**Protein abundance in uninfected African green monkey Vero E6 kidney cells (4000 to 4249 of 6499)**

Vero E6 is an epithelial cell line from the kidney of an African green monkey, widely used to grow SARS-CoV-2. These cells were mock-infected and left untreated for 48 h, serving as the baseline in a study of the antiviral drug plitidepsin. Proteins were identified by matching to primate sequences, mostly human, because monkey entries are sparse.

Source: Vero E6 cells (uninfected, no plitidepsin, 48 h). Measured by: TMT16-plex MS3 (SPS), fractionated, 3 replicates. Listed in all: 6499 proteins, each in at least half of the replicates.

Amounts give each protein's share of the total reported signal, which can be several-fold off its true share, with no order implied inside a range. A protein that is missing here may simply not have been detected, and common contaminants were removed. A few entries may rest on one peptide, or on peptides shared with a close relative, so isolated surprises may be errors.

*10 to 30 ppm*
gene_name,description,matched_species
ABCC5,ATP-binding cassette sub-family C member 5,Homo sapiens
ABTB2,Ankyrin repeat and BTB/POZ domain-containing protein 2,Homo sapiens
ADI1,Acireductone dioxygenase,Macaca mulatta
AFF4,AF4/FMR2 family member 4,Homo sapiens
AKR7A2,Aflatoxin B1 aldehyde reductase member 2,Homo sapiens
ALB,Albumin,Pongo abelii
ANKRD52,Serine/threonine-protein phosphatase 6 regulatory ankyrin repeat subunit C,Homo sapiens
ANLN,Anillin,Homo sapiens
ANO10,Anoctamin-10,Homo sapiens
APOA1,Apolipoprotein A-I,Carlito syrichta
ARFGAP3,ADP-ribosylation factor GTPase-activating protein 3,Macaca fascicularis
ATRX,Transcriptional regulator ATRX,Homo sapiens
BAD,Bcl2-associated agonist of cell death,Homo sapiens
BCCIP,BRCA2 and CDKN1A-interacting protein,Homo sapiens
BCL2L13,Bcl-2-like protein 13,Homo sapiens
BCL9,B-cell CLL/lymphoma 9 protein,Homo sapiens
BCL9L,B-cell CLL/lymphoma 9-like protein,Homo sapiens
BCORL1,BCL-6 corepressor-like protein 1,Homo sapiens
BRAT1,Integrator complex assembly factor BRAT1,Homo sapiens
BRD7,Bromodomain-containing protein 7,Homo sapiens
BRD8,Bromodomain-containing protein 8,Homo sapiens
BUB1B,Mitotic checkpoint serine/threonine-protein kinase BUB1 beta,Homo sapiens
BUD31,Protein BUD31 homolog,Homo sapiens
C1orf52,UPF0690 protein C1orf52,Homo sapiens
C2CD5,C2 domain-containing protein 5,Homo sapiens
CARS2,"Probable cysteine--tRNA ligase, mitochondrial",Homo sapiens
CBL,E3 ubiquitin-protein ligase CBL,Homo sapiens
CBS,Cystathionine beta-synthase,Macaca fascicularis
CD2BP2,CD2 antigen cytoplasmic tail-binding protein 2,Homo sapiens
CD46,Membrane cofactor protein,Chlorocebus sabaeus
CHCHD6,MICOS complex subunit MIC25,Homo sapiens
CHEK1,Serine/threonine-protein kinase Chk1,Homo sapiens
CHEK2,Serine/threonine-protein kinase Chk2,Homo sapiens
CLDN2,Claudin-2,Homo sapiens
CLK3,Dual specificity protein kinase CLK3,Homo sapiens
CLPTM1L,Lipid scramblase CLPTM1L,Homo sapiens
CNIH4,Protein cornichon homolog 4,Homo sapiens
COQ4,"Ubiquinone biosynthesis protein COQ4 homolog, mitochondrial",Homo sapiens
CORO1A,Coronin-1A,Homo sapiens
CREBBP,CREB-binding protein,Homo sapiens
CROT,Peroxisomal carnitine O-octanoyltransferase,Homo sapiens
CTTNBP2,Cortactin-binding protein 2,Chlorocebus sabaeus
CUTA,Protein CutA,Homo sapiens
CWC27,Spliceosome-associated protein CWC27 homolog,Macaca fascicularis
DBT,"Lipoamide acyltransferase component of branched-chain alpha-keto acid dehydrogenase complex, mitochondrial",Homo sapiens
DCAF5,DDB1- and CUL4-associated factor 5,Homo sapiens
DCAF8,DDB1- and CUL4-associated factor 8,Homo sapiens
DDX51,ATP-dependent RNA helicase DDX51,Homo sapiens
DNAJC10,DnaJ homolog subfamily C member 10,Pongo abelii
DNAJC21,DnaJ homolog subfamily C member 21,Homo sapiens
DNAL1,Dynein axonemal light chain 1,Homo sapiens
DPYD,Dihydropyrimidine dehydrogenase [NADP(+)],Homo sapiens
DVL3,Segment polarity protein dishevelled homolog DVL-3,Homo sapiens
EEF1AKMT2,EEF1A lysine methyltransferase 2,Homo sapiens
EIF4E2,Eukaryotic translation initiation factor 4E type 2,Homo sapiens
FADS3,Fatty acid desaturase 3,Homo sapiens
FAM20B,Glycosaminoglycan xylosylkinase,Homo sapiens
FBXL18,F-box/LRR-repeat protein 18,Homo sapiens
FGGY,FGGY carbohydrate kinase domain-containing protein,Homo sapiens
FLAD1,FAD synthase,Homo sapiens
FN3K,Fructosamine-3-kinase,Homo sapiens
FOXK2,Forkhead box protein K2,Homo sapiens
FSTL1,Follistatin-related protein 1,Homo sapiens
FYTTD1,UAP56-interacting factor,Homo sapiens
GABPA,GA-binding protein alpha chain,Homo sapiens
GALNS,N-acetylgalactosamine-6-sulfatase,Homo sapiens
GATD1,Glutamine amidotransferase-like class 1 domain-containing protein 1,Homo sapiens
GCHFR,GTP cyclohydrolase 1 feedback regulatory protein,Homo sapiens
GDAP2,Ganglioside-induced differentiation-associated protein 2,Homo sapiens
GGA2,ADP-ribosylation factor-binding protein GGA2,Homo sapiens
GLUL,Glutamine synthetase,Homo sapiens
GNAQ,Guanine nucleotide-binding protein G(q) subunit alpha,Homo sapiens
GPBP1,Vasculin,Homo sapiens
GPX8,Probable glutathione peroxidase 8,Homo sapiens
GTF2F1,General transcription factor IIF subunit 1,Homo sapiens
HAUS1,HAUS augmin-like complex subunit 1,Homo sapiens
HDDC3,"Guanosine-3',5'-bis(diphosphate) 3'-pyrophosphohydrolase MESH1",Homo sapiens
HIKESHI,Protein Hikeshi,Homo sapiens
HMG20A,High mobility group protein 20A,Homo sapiens
HMGA1,High mobility group protein HMG-I/HMG-Y,Homo sapiens
HOMER1,Homer protein homolog 1,Homo sapiens
IBA57,"Iron-sulfur cluster assembly factor IBA57, mitochondrial",Homo sapiens
INO80,Chromatin-remodeling ATPase INO80,Homo sapiens
INTS7,Integrator complex subunit 7,Homo sapiens
IRF2,Interferon regulatory factor 2,Homo sapiens
ITPR1,"Inositol 1,4,5-trisphosphate-gated calcium channel ITPR1",Homo sapiens
IWS1,Protein IWS1 homolog,Homo sapiens
JAGN1,Protein jagunal homolog 1,Homo sapiens
KANSL2,KAT8 regulatory NSL complex subunit 2,Homo sapiens
KDM1B,Lysine-specific histone demethylase 2,Homo sapiens
KDM5C,Lysine-specific demethylase 5C,Homo sapiens
KEAP1,Kelch-like ECH-associated protein 1,Homo sapiens
KHDRBS3,"KH domain-containing, RNA-binding, signal transduction-associated protein 3",Homo sapiens
KLHL22,Kelch-like protein 22,Homo sapiens
KRAS,GTPase KRas,Homo sapiens
KYNU,Kynureninase,Homo sapiens
LRRC8D,Volume-regulated anion channel subunit LRRC8D,Homo sapiens
MAD2L1,Mitotic spindle assembly checkpoint protein MAD2A,Homo sapiens
MAEA,E3 ubiquitin-protein transferase MAEA,Homo sapiens
MAGT1,Dolichyl-diphosphooligosaccharide--protein glycosyltransferase subunit MAGT1,Homo sapiens
MAP2K4,Dual specificity mitogen-activated protein kinase kinase 4,Homo sapiens
MAP4K2,Mitogen-activated protein kinase kinase kinase kinase 2,Homo sapiens
MAP7,Ensconsin,Homo sapiens
MAP7D1,MAP7 domain-containing protein 1,Homo sapiens
MDC1,Mediator of DNA damage checkpoint protein 1,Macaca mulatta
MEAF6,Chromatin modification-related protein MEAF6,Homo sapiens
METTL17,"Ribosome assembly protein METTL17, mitochondrial",Homo sapiens
MIEN1,Migration and invasion enhancer 1,Homo sapiens
MLF1,Myeloid leukemia factor 1,Pongo abelii
MND1,Meiotic nuclear division protein 1 homolog,Homo sapiens
MPHOSPH6,M-phase phosphoprotein 6,Homo sapiens
MRPL53,Large ribosomal subunit protein mL53,Homo sapiens
MTMR10,Myotubularin-related protein 10,Homo sapiens
MTMR3,"Phosphatidylinositol-3,5-bisphosphate 3-phosphatase MTMR3",Homo sapiens
MTPAP,"Poly(A) RNA polymerase, mitochondrial",Homo sapiens
MUL1,Mitochondrial ubiquitin ligase activator of NFKB 1,Homo sapiens
MXRA7,Matrix-remodeling-associated protein 7,Homo sapiens
NAA38,"N-alpha-acetyltransferase 38, NatC auxiliary subunit",Homo sapiens
NADK,NAD kinase,Homo sapiens
NAGPA,N-acetylglucosamine-1-phosphodiester alpha-N-acetylglucosaminidase,Homo sapiens
NARS1,"Asparagine--tRNA ligase, cytoplasmic",Macaca fascicularis
NBEA,Neurobeachin,Homo sapiens
NCEH1,Neutral cholesterol ester hydrolase 1,Homo sapiens
NDUFA6,NADH dehydrogenase [ubiquinone] 1 alpha subcomplex subunit 6,Gorilla gorilla
NDUFS1,"NADH-ubiquinone oxidoreductase 75 kDa subunit, mitochondrial",Macaca fascicularis
NEO1,Neogenin,Homo sapiens
NIP7,60S ribosome subunit biogenesis protein NIP7 homolog,Homo sapiens
NPC1,NPC intracellular cholesterol transporter 1,Homo sapiens
NR2C2,Nuclear receptor subfamily 2 group C member 2,Homo sapiens
NR2F2,COUP transcription factor 2,Homo sapiens
NRBP1,Nuclear receptor-binding protein,Homo sapiens
NSA2,Ribosome biogenesis protein NSA2 homolog,Homo sapiens
NSMAF,Protein FAN,Homo sapiens
NSMCE3,Non-structural maintenance of chromosomes element 3 homolog,Homo sapiens
NTMT1,N-terminal Xaa-Pro-Lys N-methyltransferase 1,Homo sapiens
NUBP1,Cytosolic Fe-S cluster assembly factor NUBP1,Homo sapiens
NUDT18,8-oxo-dGDP phosphatase NUDT18,Homo sapiens
NUDT8,Mitochondrial coenzyme A diphosphatase NUDT8,Homo sapiens
NUSAP1,Nucleolar and spindle-associated protein 1,Homo sapiens
NXN,Nucleoredoxin,Homo sapiens
PAAF1,Proteasomal ATPase-associated factor 1,Homo sapiens
PAG1,Phosphoprotein associated with glycosphingolipid-enriched microdomains 1,Homo sapiens
PARL,"Presenilin-associated rhomboid-like protein, mitochondrial",Homo sapiens
PAXIP1,PAX-interacting protein 1,Homo sapiens
PCBD2,Pterin-4-alpha-carbinolamine dehydratase 2,Homo sapiens
PFKP,"ATP-dependent 6-phosphofructokinase, platelet type",Homo sapiens
PIKFYVE,1-phosphatidylinositol 3-phosphate 5-kinase,Homo sapiens
PLEKHF2,Pleckstrin homology domain-containing family F member 2,Homo sapiens
PMS1,PMS1 protein homolog 1,Homo sapiens
PMS2,Mismatch repair endonuclease PMS2,Homo sapiens
POLA2,DNA polymerase alpha subunit B,Homo sapiens
POLR1F,DNA-directed RNA polymerase I subunit RPA43,Homo sapiens
PPFIBP1,Liprin-beta-1,Homo sapiens
PRP4K,Serine/threonine-protein kinase PRP4 homolog,Homo sapiens
PTBP2,Polypyrimidine tract-binding protein 2,Homo sapiens
PTMA,Prothymosin alpha,Homo sapiens
PTRH1,Peptidyl-tRNA hydrolase,Homo sapiens
PTRH2,"Peptidyl-tRNA hydrolase 2, mitochondrial",Homo sapiens
RAB1B,Ras-related protein Rab-1B,Homo sapiens
RAB8B,Ras-related protein Rab-8B,Homo sapiens
RAPH1,Ras-associated and pleckstrin homology domains-containing protein 1,Homo sapiens
RASAL2,Ras GTPase-activating protein nGAP,Homo sapiens
RBCK1,RanBP-type and C3HC4-type zinc finger-containing protein 1,Homo sapiens
RBMX2,"RNA-binding motif protein, X-linked 2",Homo sapiens
REEP4,Receptor expression-enhancing protein 4,Homo sapiens
RGL2,Ral guanine nucleotide dissociation stimulator-like 2,Homo sapiens
RHOT1,Mitochondrial Rho GTPase 1,Homo sapiens
RNF114,E3 ubiquitin-protein ligase RNF114,Homo sapiens
RNF123,E3 ubiquitin-protein ligase RNF123,Homo sapiens
RNF2,E3 ubiquitin-protein ligase RING2,Homo sapiens
RNF216,E3 ubiquitin-protein ligase RNF216,Homo sapiens
RRAGC,Ras-related GTP-binding protein C,Homo sapiens
RRM2B,Ribonucleoside-diphosphate reductase subunit M2 B,Macaca fascicularis
RSBN1,Lysine-specific demethylase 9,Homo sapiens
Rusf1,RUS family member 1,Pongo abelii
SAR1A,Small COPII coat GTPase SAR1A,Homo sapiens
SAT2,Thialysine N-epsilon-acetyltransferase,Homo sapiens
SCO2,"Protein SCO2 homolog, mitochondrial",Homo sapiens
SDHA,"Succinate dehydrogenase [ubiquinone] flavoprotein subunit, mitochondrial",Pongo abelii
SEC61B,Protein transport protein Sec61 subunit beta,Homo sapiens
SEMA3B,Semaphorin-3B,Homo sapiens
SF3B4,Splicing factor 3B subunit 4,Homo sapiens
SGPP1,Sphingosine-1-phosphate phosphatase 1,Homo sapiens
SH3BP5L,SH3 domain-binding protein 5-like,Homo sapiens
SHOC2,Leucine-rich repeat protein SHOC-2,Homo sapiens
SHTN1,Shootin-1,Homo sapiens
SLC25A30,Kidney mitochondrial carrier protein 1,Homo sapiens
SLC25A35,Solute carrier family 25 member 35,Homo sapiens
SLC39A10,Zinc transporter ZIP10,Homo sapiens
SLC39A6,Zinc transporter ZIP6,Homo sapiens
SLC44A1,Choline transporter-like protein 1,Homo sapiens
SLC7A1,High affinity cationic amino acid transporter 1,Homo sapiens
SP3,Transcription factor Sp3,Homo sapiens
SRBD1,S1 RNA-binding domain-containing protein 1,Pongo abelii
SREBF1,Sterol regulatory element-binding protein 1,Homo sapiens
SRSF4,Serine/arginine-rich splicing factor 4,Homo sapiens
SS18,Protein SSXT,Homo sapiens
STAMBPL1,AMSH-like protease,Homo sapiens
STEAP3,Metalloreductase STEAP3,Homo sapiens
STX12,Syntaxin-12,Homo sapiens
STX2,Syntaxin-2,Homo sapiens
STX7,Syntaxin-7,Homo sapiens
STXBP4,Syntaxin-binding protein 4,Homo sapiens
SYNJ1,Synaptojanin-1,Homo sapiens
SZT2,KICSTOR complex protein SZT2,Homo sapiens
TACC1,Transforming acidic coiled-coil-containing protein 1,Homo sapiens
TADA1,Transcriptional adapter 1,Homo sapiens
TAF4,Transcription initiation factor TFIID subunit 4,Homo sapiens
TAF5,Transcription initiation factor TFIID subunit 5,Homo sapiens
TAF6L,TAF6-like RNA polymerase II p300/CBP-associated factor-associated factor 65 kDa subunit 6L,Homo sapiens
TAF9,Transcription initiation factor TFIID subunit 9,Homo sapiens
TBC1D10A,TBC1 domain family member 10A,Homo sapiens
TBC1D2B,TBC1 domain family member 2B,Homo sapiens
TBCE,Tubulin-specific chaperone E,Homo sapiens
TDRKH,Tudor and KH domain-containing protein,Homo sapiens
TEFM,"Transcription elongation factor, mitochondrial",Homo sapiens
TMEM106B,Transmembrane protein 106B,Homo sapiens
TMEM120A,Transmembrane protein 120A,Homo sapiens
TMEM201,Transmembrane protein 201,Homo sapiens
TMEM70,"Transmembrane protein 70, mitochondrial",Homo sapiens
TMT1A,Thiol S-methyltransferase TMT1A,Homo sapiens
TOR1AIP1,Torsin-1A-interacting protein 1,Homo sapiens
TPD52L1,Tumor protein D53,Homo sapiens
TPPP3,Tubulin polymerization-promoting protein family member 3,Homo sapiens
TRAPPC10,Trafficking protein particle complex subunit 10,Homo sapiens
TRIM26,Tripartite motif-containing protein 26,Homo sapiens
TTC1,Tetratricopeptide repeat protein 1,Homo sapiens
TTL,Tubulin--tyrosine ligase,Homo sapiens
UBAP1,Ubiquitin-associated protein 1,Homo sapiens
UBE2F,NEDD8-conjugating enzyme UBE2F,Homo sapiens
UBE2R2,Ubiquitin-conjugating enzyme E2 R2,Homo sapiens
UCK2,Uridine-cytidine kinase 2,Homo sapiens
UHRF1,E3 ubiquitin-protein ligase UHRF1,Homo sapiens
ULK3,Serine/threonine-protein kinase ULK3,Homo sapiens
UNC93B1,Protein unc-93 homolog B1,Homo sapiens
UQCR10,Cytochrome b-c1 complex subunit 9,Homo sapiens
VKORC1L1,Vitamin K epoxide reductase complex subunit 1-like protein 1,Homo sapiens
VPS26B,Vacuolar protein sorting-associated protein 26B,Homo sapiens
VWA1,von Willebrand factor A domain-containing protein 1,Homo sapiens
WDR59,GATOR2 complex protein WDR59,Homo sapiens
WDR6,tRNA (34-2'-O)-methyltransferase regulator WDR6,Homo sapiens
WTAP,Pre-mRNA-splicing regulator WTAP,Homo sapiens
YAP1,Transcriptional coactivator YAP1,Homo sapiens
YEATS2,YEATS domain-containing protein 2,Homo sapiens
YEATS4,YEATS domain-containing protein 4,Homo sapiens
ZFYVE16,Zinc finger FYVE domain-containing protein 16,Homo sapiens
ZKSCAN1,Zinc finger protein with KRAB and SCAN domains 1,Pongo abelii
ZNF217,Zinc finger protein 217,Homo sapiens
ZNF644,Zinc finger protein 644,Homo sapiens
ZNF768,Zinc finger protein 768,Homo sapiens